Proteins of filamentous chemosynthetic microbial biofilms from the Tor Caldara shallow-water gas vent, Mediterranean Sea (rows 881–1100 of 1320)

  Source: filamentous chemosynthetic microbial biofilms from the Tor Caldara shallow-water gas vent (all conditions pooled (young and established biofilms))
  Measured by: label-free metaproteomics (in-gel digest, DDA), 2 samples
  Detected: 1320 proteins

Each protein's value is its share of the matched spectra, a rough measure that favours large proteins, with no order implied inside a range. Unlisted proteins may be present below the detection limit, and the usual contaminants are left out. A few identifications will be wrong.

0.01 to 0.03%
gene,protein name,organism
A0A6S6TJY3,D-glycerate 2-kinase (EC),uncultured Sulfurovum
argF,Ornithine carbamoyltransferase,Sulfurovum sp.
argH,Argininosuccinate lyase,uncultured Thiotrichaceae
asd,Aspartate-semialdehyde dehydrogenase,uncultured Sulfurovum
aspS,Aspartate--tRNA(Asp/Asn) ligase,Hahella chejuensis
C6FFV6,Ribulose bisphosphate carboxylase large chain,Cylindrotheca closterium
carB,Carbamoyl phosphate synthase large chain,Hydrogenovibrio crunogenus
cpcB,C-phycocyanin beta chain,Aglaothamnion neglectum
cpeB,R-phycoerythrin beta chain,Aglaothamnion neglectum
CYCCA115_LOCUS10013,Histone H2B,Cylindrotheca closterium
CYCCA115_LOCUS3458,transketolase,Cylindrotheca closterium
CYCCA115_LOCUS5117,H(+)-exporting diphosphatase,Cylindrotheca closterium
CYCCA115_LOCUS6069,H(+)-transporting two-sector ATPase,Cylindrotheca closterium
CYCCA115_LOCUS7054,14-3-3 domain-containing protein,Cylindrotheca closterium
CYCCA115_LOCUS7880,Heat shock protein 70,Cylindrotheca closterium
CYCCA115_LOCUS9767,Phosphoglycerate kinase,Cylindrotheca closterium
cysQ,"3'(2'),5'-bisphosphate nucleotidase CysQ",uncultured Sulfurovum
dapA,4-hydroxy-tetrahydrodipicolinate synthase,uncultured Sulfurovum
dapB,4-hydroxy-tetrahydrodipicolinate reductase,Hydrogenovibrio crunogenus
dapB,4-hydroxy-tetrahydrodipicolinate reductase,Sulfurovum sp.
der,GTPase Der,uncultured Sulfurovum
DI533_13410,ABC transporter ATP-binding protein,Cereibacter sphaeroides
dsrE2,Sulfur carrier protein DsrE2,Allochromatium vinosum
EC518_01755,Preprotein translocase subunit SecA,Helicobacter pylori
eno,Enolase,Hydrogenovibrio crunogenus
fabH,Beta-ketoacyl-[acyl-carrier-protein] synthase III,uncultured Sulfurovum
fabZ,3-hydroxyacyl-[acyl-carrier-protein] dehydratase FabZ,Sulfurovum sp.
ftsY,Signal recognition particle receptor FtsY,uncultured Sulfurovum
glmS,Glutamine--fructose-6-phosphate aminotransferase [isomerizing],Hydrogenovibrio crunogenus
glyQ,Glycine--tRNA ligase alpha subunit,Hydrogenovibrio crunogenus
grpE,Protein GrpE,uncultured Sulfurovum
guaB,Inosine-5'-monophosphate dehydrogenase,Hydrogenovibrio crunogenus
gyrB,DNA gyrase subunit B,uncultured Sulfurovum
HCH_03873,Probable ATP-binding protein YbiT,Hahella chejuensis
HELGO_WM10158,Aspartokinase,uncultured Sulfurovum
HELGO_WM10174,"UDP-N-acetylmuramoylalanyl-D-glutamyl-2,6-diamino pimelate--D-alanyl-D-alanine ligase (EC)",uncultured Sulfurovum
HELGO_WM10231,Multimodular transpeptidase-transglycosylase ),uncultured Sulfurovum
HELGO_WM10433,"Carboxynorspermidine dehydrogenase, putative (EC)",uncultured Sulfurovum
HELGO_WM10710,Competence protein,uncultured Sulfurovum
HELGO_WM11177,DUF302 domain-containing protein,uncultured Sulfurovum
HELGO_WM11365,LysM domain-containing protein,uncultured Sulfurovum
HELGO_WM11424,FIG086212: Putative lipoprotein,uncultured Sulfurovum
HELGO_WM11618,Glyceraldehyde-3-phosphate dehydrogenase,uncultured Thiotrichaceae
HELGO_WM11670,Assimilatory nitrate reductase large subunit,uncultured Sulfurovum
HELGO_WM11875,Ribose 5-phosphate isomerase B (EC),uncultured Sulfurovum
HELGO_WM12355,Exonuclease,uncultured Sulfurovum
HELGO_WM1254,KH domain RNA binding protein YlqC,uncultured Sulfurovum
HELGO_WM12608,Histidine kinase,uncultured Sulfurovum
HELGO_WM1273,histidine kinase,uncultured Sulfurovum
HELGO_WM1280,BatD,uncultured Sulfurovum
HELGO_WM12871,asparagine synthase (glutamine-hydrolyzing),uncultured Thiotrichaceae
HELGO_WM13010,Superoxide dismutase,uncultured Sulfurovum
HELGO_WM13052,Riboflavin synthase,uncultured Sulfurovum
HELGO_WM13095,MoxR-like ATPase in aerotolerance operon,uncultured Sulfurovum
HELGO_WM1311,SPOR domain-containing protein,uncultured Sulfurovum
HELGO_WM13169,ATP-dependent Clp protease ATP-binding subunit ClpA,uncultured Thiotrichaceae
HELGO_WM13280,Phospholipid-lipopolysaccharide ABC transporter,uncultured Sulfurovum
HELGO_WM13689,Outer membrane lipoprotein-sorting protein,uncultured Sulfurovum
HELGO_WM13916,NADH-quinone oxidoreductase subunit F,uncultured Thiotrichaceae
HELGO_WM13980,UDP-2-acetamido-2-deoxy-D-glucuronic acid dehydrogenase (NAD+ cofactor),uncultured Sulfurovum
HELGO_WM1484,UDP-glucose 4-epimerase (EC),uncultured Sulfurovum
HELGO_WM15005,Assimilatory nitrate reductase large subunit,uncultured Sulfurovum
HELGO_WM15048,Methyltransferase,uncultured Sulfurovum
HELGO_WM15074,Phospho-2-dehydro-3-deoxyheptonate aldolase,uncultured Thiotrichaceae
HELGO_WM15200,4-hydroxy-tetrahydrodipicolinate synthase,uncultured Sulfurovum
HELGO_WM15274,Phosphomannomutase )),uncultured Sulfurovum
HELGO_WM15448,"Ubiquinol--cytochrome c reductase, cytochrome B subunit (EC)",uncultured Sulfurovum
HELGO_WM16172,Twitching motility protein PilT,uncultured Sulfurovum
HELGO_WM16200,Iron-sulfur cluster-binding protein,uncultured Sulfurovum
HELGO_WM16725,Uncharacterized protein,uncultured Sulfurovum
HELGO_WM16745,Right handed beta helix domain-containing protein,uncultured Sulfurovum
HELGO_WM16746,Hemolysin,uncultured Sulfurovum
HELGO_WM17184,Retron-type RNA-directed DNA polymerase (EC),uncultured Sulfurovum
HELGO_WM17612,Helicase HerA central domain-containing protein,uncultured Sulfurovum
HELGO_WM17877,Tellurite resistance protein,uncultured Sulfurovum
HELGO_WM1825,Two-component system response regulator DccR,uncultured Sulfurovum
HELGO_WM18297,Nitrogen regulatory protein P-II,uncultured Sulfurovum
HELGO_WM18457,1-acyl-sn-glycerol-3-phosphate acyltransferase,uncultured Sulfurovum
HELGO_WM18591,oligopeptidase A,uncultured Sulfurovum
HELGO_WM19242,Phage protein,uncultured Sulfurovum
HELGO_WM19279,Rubrerythrin family protein,uncultured Sulfurovum
HELGO_WM19377,General secretion pathway protein GspE,uncultured Sulfurovum
HELGO_WM20173,Retropepsin-like aspartic endopeptidase domain-containing protein,uncultured Sulfurovum
HELGO_WM22031,Alpha-2-macroglobulin,uncultured Sulfurovum
HELGO_WM22433,beta-N-acetylhexosaminidase,uncultured Sulfurovum
HELGO_WM22659,Peptidoglycan-binding protein LysM,uncultured Sulfurovum
HELGO_WM23176,General secretion pathway protein D / Type II secretion outermembrane pore forming protein (PulD),uncultured Sulfurovum
HELGO_WM23680,Acetylornithine deacetylase/Succinyl-diaminopimelate desuccinylase and related deacylases,uncultured Sulfurovum
HELGO_WM23797,Cytochrome c family protein,uncultured Sulfurovum
HELGO_WM23798,Polysaccharide deacetylase,uncultured Sulfurovum
HELGO_WM23879,Histidinol-phosphatase [alternative form] (EC),uncultured Thiotrichaceae
HELGO_WM24685,site-specific DNA-methyltransferase (adenine-specific),uncultured Thiotrichaceae
HELGO_WM24963,Protein HflC,uncultured Thiotrichaceae
HELGO_WM26420,Heat shock protein Hsp20,uncultured Sulfurovum
HELGO_WM28839,DUF445 domain-containing protein,uncultured Sulfurovum
HELGO_WM28878,Threonine synthase,uncultured Sulfurovum
HELGO_WM29247,Nitrate/nitrite transporter,uncultured Sulfurovum
HELGO_WM3074,Mce/MlaD domain-containing protein,uncultured Sulfurovum
HELGO_WM31892,Iron-sulfur cluster assembly protein SufB,uncultured Sulfurovum
HELGO_WM3191,5-bromo-4-chloroindolyl phosphate hydrolysis protein,uncultured Sulfurovum
HELGO_WM33560,Periplasmic serine proteases (ClpP class),uncultured Thiotrichaceae
HELGO_WM3397,HIT domain-containing protein,uncultured Sulfurovum
HELGO_WM34522,Isoprenyl transferase,uncultured Sulfurovum
HELGO_WM34735,Transketolase,uncultured Thiotrichaceae
HELGO_WM3498,YtkA-like domain-containing protein,uncultured Sulfurovum
HELGO_WM3503,"Glutamine ABC transporter, periplasmic glutamine-binding protein",uncultured Sulfurovum
HELGO_WM35062,isocitrate dehydrogenase (NADP(+)),uncultured Sulfurovum
HELGO_WM36066,DNA-directed RNA polymerase subunit,uncultured Thiotrichaceae
HELGO_WM37494,DNA-directed RNA polymerase,uncultured Sulfurovum
HELGO_WM40349,MoxR-like ATPase in aerotolerance operon,uncultured Sulfurovum
HELGO_WM41206,General secretion pathway protein F,uncultured Sulfurovum
HELGO_WM4137,Integral membrane zinc-metalloprotease,uncultured Sulfurovum
HELGO_WM42362,50S ribosomal protein L25,uncultured Sulfurovum
HELGO_WM4291,Peptidyl-prolyl cis-trans isomerase PpiD,uncultured Sulfurovum
HELGO_WM431,Aldehyde dehydrogenase,uncultured Sulfurovum
HELGO_WM4326,Uncharacterized protein,uncultured Sulfurovum
HELGO_WM43662,"Carbonic anhydrase, family 3",uncultured Sulfurovum
HELGO_WM4381,Protein HflK,uncultured Thiotrichaceae
HELGO_WM45297,Assimilatory nitrate reductase large subunit,uncultured Thiotrichaceae
HELGO_WM46365,"Dipeptide-binding ABC transporter, periplasmic substrate-binding component (TC 3.A.1.5.2)",uncultured Sulfurovum
HELGO_WM4683,"3'-to-5' oligoribonuclease B, Bacillus type",uncultured Sulfurovum
HELGO_WM47325,carboxypeptidase T,uncultured Sulfurovum
HELGO_WM4760,Biopolymer transport protein ExbD,uncultured Sulfurovum
HELGO_WM49264,Peptidoglycan-binding domain 1,uncultured Sulfurovum
HELGO_WM4970,"GTP pyrophosphokinase (EC, (P)ppGpp synthetase II / Guanosine-3',5'-bis(Diphosphate) 3'-pyrophosphohydrolase (EC))",uncultured Sulfurovum
HELGO_WM4979,"Cell division transporter, ATP-binding protein FtsE",uncultured Sulfurovum
HELGO_WM5064,LysM domain-containing protein,uncultured Sulfurovum
HELGO_WM5210,HPt domain-containing protein,uncultured Sulfurovum
HELGO_WM5270,NADP-dependent malic enzyme (EC),uncultured Sulfurovum
HELGO_WM5354,Glutamate synthase,uncultured Sulfurovum
HELGO_WM5453,UDP-glucose dehydrogenase (EC),uncultured Sulfurovum
HELGO_WM5539,UvrABC system protein A,uncultured Sulfurovum
HELGO_WM5693,"Aminopeptidase YpdF (MP-, MA-, MS-, AP-, NP-specific)",uncultured Sulfurovum
HELGO_WM57708,phosphoribosylformylglycinamidine synthase,uncultured Thiotrichaceae
HELGO_WM57985,COG0488: ATPase components of ABC transporters with duplicated ATPase domains,uncultured Sulfurovum
HELGO_WM5855,Sec translocon accessory complex subunit YajC,uncultured Sulfurovum
HELGO_WM5885,"SSU ribosomal protein S18p @ SSU ribosomal protein S18p, zinc-dependent",uncultured Sulfurovum
HELGO_WM5891,Chaperone protein ClpB,uncultured Sulfurovum
HELGO_WM58966,DNA ligase,uncultured Sulfurovum
HELGO_WM59526,Single-stranded DNA-binding protein,uncultured Thiotrichaceae
HELGO_WM600,"dTDP-glucose 4,6-dehydratase",uncultured Sulfurovum
HELGO_WM6070,"L,D-TPase catalytic domain-containing protein",uncultured Sulfurovum
HELGO_WM6209,"Cytochrome oxidase biogenesis protein Sco1/SenC/PrrC, copper metallochaperone",uncultured Sulfurovum
HELGO_WM6223,"Heavy metal RND efflux outer membrane protein, CzcC family",uncultured Sulfurovum
HELGO_WM6245,RNA-binding protein Jag,uncultured Sulfurovum
HELGO_WM63749,Dihydroxy-acid dehydratase (EC),uncultured Thiotrichaceae
HELGO_WM65299,Iron-sulfur cluster assembly scaffold protein IscU,uncultured Thiotrichaceae
HELGO_WM66832,"Urea ABC transporter, ATPase protein UrtE",uncultured Thiotrichaceae
HELGO_WM6684,"Cell division transporter, ATP-binding protein FtsE (TC 3.A.5.1.1)",uncultured Sulfurovum
HELGO_WM6710,Pyridoxal phosphate homeostasis protein,uncultured Sulfurovum
HELGO_WM6734,Acetolactate synthase small subunit,uncultured Sulfurovum
HELGO_WM6818,Rhodanese domain-containing protein,uncultured Sulfurovum
HELGO_WM8214,CRISPR system Cms endoribonuclease Csm3,uncultured Sulfurovum
HELGO_WM8219,Transposase (putative) YhgA-like domain-containing protein,uncultured Sulfurovum
HELGO_WM8691,TonB-dependent receptor,uncultured Sulfurovum
HELGO_WM8869,Protein similar to glutamate synthase,uncultured Thiotrichaceae
HELGO_WM9625,Thymidylate synthase thyX (EC),uncultured Sulfurovum
HELGO_WM9772,Iron-regulated protein A,uncultured Sulfurovum
HELGO_WM9797,Lipoprotein,uncultured Sulfurovum
hemE,Uroporphyrinogen decarboxylase,Hydrogenovibrio crunogenus
hemL,"Glutamate-1-semialdehyde 2,1-aminomutase",Hydrogenovibrio crunogenus
hisA,1-(5-phosphoribosyl)-5-[(5-phosphoribosylamino)methylideneamino] imidazole-4-carboxamide isomerase,Sulfurovum sp.
hisG,ATP phosphoribosyltransferase,Hydrogenovibrio crunogenus
hisS,Histidine--tRNA ligase,Sulfurimonas denitrificans
hldE,Bifunctional protein HldE,uncultured Sulfurovum
ileS,Isoleucine--tRNA ligase,Hydrogenovibrio crunogenus
ilvD,Dihydroxy-acid dehydratase,Hahella chejuensis
infA,Translation initiation factor IF-1,Sulfurovum sp.
infB,Translation initiation factor IF-2,uncultured Sulfurovum
ispH,4-hydroxy-3-methylbut-2-enyl diphosphate reductase,uncultured Sulfurovum
kdsA,2-dehydro-3-deoxyphosphooctonate aldolase,uncultured Sulfurovum
leuB,3-isopropylmalate dehydrogenase,Sulfurimonas denitrificans
leuC,3-isopropylmalate dehydratase large subunit,Allochromatium vinosum
leuS,Leucine--tRNA ligase,Hydrogenovibrio crunogenus
lysS,Lysine--tRNA ligase,Sulfurimonas denitrificans
metZ,O-succinylhomoserine sulfhydrylase,uncultured Thiotrichaceae
moaA,"GTP 3',8-cyclase",Sulfurovum sp.
moaC,Cyclic pyranopterin monophosphate synthase,uncultured Sulfurovum
mpl,"UDP-N-acetylmuramate--L-alanyl-gamma-D-glutamyl-meso-2,6-diaminoheptandioate ligase",uncultured Thiotrichaceae
mqnC,Cyclic dehypoxanthine futalosine synthase,uncultured Sulfurovum
nifH,Nitrogenase iron protein,Methylococcus capsulatus
nuoC,NADH-quinone oxidoreductase subunit C,Hydrogenovibrio crunogenus
nuoI,NADH-quinone oxidoreductase subunit I,Hydrogenovibrio crunogenus
panB,3-methyl-2-oxobutanoate hydroxymethyltransferase,uncultured Sulfurovum
pnp,Polyribonucleotide nucleotidyltransferase,Cereibacter sphaeroides
prfC,Peptide chain release factor 3,Hydrogenovibrio crunogenus
prs,Ribose-phosphate pyrophosphokinase,Sulfurimonas denitrificans
psaA,Photosystem I P700 chlorophyll a apoprotein A1,Cylindrotheca closterium
psaD,Photosystem I reaction center subunit II,Cylindrotheca closterium
purH,Bifunctional purine biosynthesis protein PurH,Hydrogenovibrio crunogenus
pyrB,Aspartate carbamoyltransferase,uncultured Sulfurovum
pyrG,CTP synthase,Hydrogenovibrio crunogenus
rimO,Ribosomal protein uS12 methylthiotransferase RimO,Sulfurimonas denitrificans
rlmN,Probable dual-specificity RNA methyltransferase RlmN,uncultured Sulfurovum
rplM,Large ribosomal subunit protein uL13,Methylococcus capsulatus
rplV,Large ribosomal subunit protein uL22,Hydrogenovibrio crunogenus
rpoB,DNA-directed RNA polymerase subunit beta,Methylococcus capsulatus
rpsB,Small ribosomal subunit protein uS2,Sulfurimonas denitrificans
rpsE,Small ribosomal subunit protein uS5,Helicobacter pylori
rpsL,Small ribosomal subunit protein uS12,Hydrogenovibrio crunogenus
secA,Protein translocase subunit SecA,uncultured Thiotrichaceae
surE,5'-nucleotidase SurE,uncultured Sulfurovum
Tcr_0634,Acetolactate synthase,Hydrogenovibrio crunogenus
Tcr_0635,Acetolactate synthase small subunit,Hydrogenovibrio crunogenus
Tcr_1003,Dihydrolipoyl dehydrogenase,Hydrogenovibrio crunogenus
Tcr_1137,Adenylosuccinate lyase,Hydrogenovibrio crunogenus
Tcr_1252,Aminotransferase,Hydrogenovibrio crunogenus
Tcr_1687,UDP-glucose 4-epimerase,Hydrogenovibrio crunogenus
Tcr_1945,3-oxoacyl-[acyl-carrier-protein] synthase 1,Hydrogenovibrio crunogenus
thrB,Homoserine kinase,uncultured Sulfurovum
tig,Trigger factor,uncultured Sulfurovum
tkt,Transketolase,Hahella chejuensis
trpB,Tryptophan synthase beta chain,Hydrogenovibrio crunogenus
trpC,Indole-3-glycerol phosphate synthase,uncultured Sulfurovum
tssH,Type VI secretion system ATPase TssH,Cereibacter sphaeroides
TUBB7,Tubulin beta-7 chain,Arabidopsis thaliana
tyrS,Tyrosine--tRNA ligase,Allochromatium vinosum
tyrS,Tyrosine--tRNA ligase,uncultured Sulfurovum
uvrA,UvrABC system protein A,Hydrogenovibrio crunogenus
yidC,Membrane protein insertase YidC,uncultured Sulfurovum